Leishmania donovani LDBPK_220630 Protein kinase, putative [E9BFT2]

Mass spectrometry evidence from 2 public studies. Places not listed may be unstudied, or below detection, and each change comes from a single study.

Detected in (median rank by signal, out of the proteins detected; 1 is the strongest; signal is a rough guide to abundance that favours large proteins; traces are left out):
cultured cells: #2400 of 5600 (1 study)

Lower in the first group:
24 h putrescine starvation vs putrescine-supplemented 0 h [Leishmania donovani ornithine decarboxylase deletion (del-odc) promastigotes]: 1.6x (n=3)
48 h putrescine starvation vs putrescine-supplemented 0 h [Leishmania donovani ornithine decarboxylase deletion (del-odc) promastigotes]: 2.1x (n=3)
48 h spermidine starvation vs spermidine-supplemented 0 h [Leishmania donovani spermidine synthase deletion (del-spdsyn) promastigotes]: 1.4x (n=3)